**PPP2R1A (Protein phosphatase 2 scaffold subunit Aalpha), Macaca mulatta**

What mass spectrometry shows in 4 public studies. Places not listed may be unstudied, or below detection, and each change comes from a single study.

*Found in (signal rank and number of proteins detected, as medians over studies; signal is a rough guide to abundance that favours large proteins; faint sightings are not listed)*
- hippocampus | no. 230 of 5800 (1 study)
- dorsolateral prefrontal cortex | no. 120 of 1100 (1 study)
- hypothalamus | no. 320 of 6100 (1 study)
- supramarginal gyrus | no. 320 of 6200 (1 study)
- superior temporal gyrus | no. 330 of 6000 (1 study)
- frontal pole | no. 330 of 6000 (1 study)
- entorhinal cortex | no. 150 of 1300 (1 study)
- primary visual cortex | no. 170 of 1200 (1 study)
- spleen | no. 390 of 6400 (1 study)
- thymus | no. 430 of 6800 (1 study)
- adrenal gland | no. 450 of 7100 (1 study)
- pituitary gland | no. 460 of 7200 (1 study)
- carotid artery | no. 380 of 4500 (1 study)
- lung | no. 460 of 6200 (1 study)
- aortic arch | no. 410 of 4800 (1 study)
- fallopian tube | no. 490 of 6400 (1 study)
- uterus | no. 470 of 4800 (1 study)
- cecum | no. 590 of 6500 (1 study)
- skin of back | no. 560 of 5300 (1 study)
- femoral artery | no. 460 of 3500 (1 study)
- heart | no. 480 of 3300 (1 study)
- thyroid gland | no. 630 of 5000 (1 study)
- stomach | no. 740 of 6600 (1 study)
- ileocecum | no. 660 of 5300 (1 study)
- kidney | no. 720 of 5900 (1 study)
- duodenum | no. 720 of 5900 (1 study)
- femoral vein | no. 570 of 3300 (1 study)
- seminal plasma | no. 420 of 1600 (1 study)
- ovary | no. 690 of 4400 (1 study)
- pancreas | no. 790 of 5300 (1 study)
- facial skin | no. 710 of 3400 (1 study)
- skeletal muscle | no. 700 of 2000 (1 study)
- liver | no. 1200 of 4900 (1 study)

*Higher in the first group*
- lens nucleus of female rhesus macaques | water-insoluble vs water-soluble fraction, young | 4.2x (n=4)